**ruvbl2 RuvB-like helicase, Xenopus tropicalis**

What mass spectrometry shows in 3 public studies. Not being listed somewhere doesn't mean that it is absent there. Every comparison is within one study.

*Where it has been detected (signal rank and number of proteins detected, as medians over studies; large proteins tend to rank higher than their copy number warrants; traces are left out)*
* embryo  #390 of 1900 (1 study)
* toe tip with claw  #750 of 2100 (1 study)
* back skin  #810 of 2100 (1 study)
* toe tip  #1100 of 2300 (1 study)

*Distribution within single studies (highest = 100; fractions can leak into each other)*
* toe tip with claw 100, back skin 80, toe tip 41

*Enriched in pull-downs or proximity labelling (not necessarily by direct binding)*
* HA-E2f1 pull-down vs control pull-down [anti-HA immunoprecipitates from stage 8 Xenopus tropicalis embryos]: quantified only in E2f1 IP (n=2)

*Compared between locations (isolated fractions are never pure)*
* clawless outer toe tips vs back skin [Xenopus tropicalis]: 2× lower (n=3)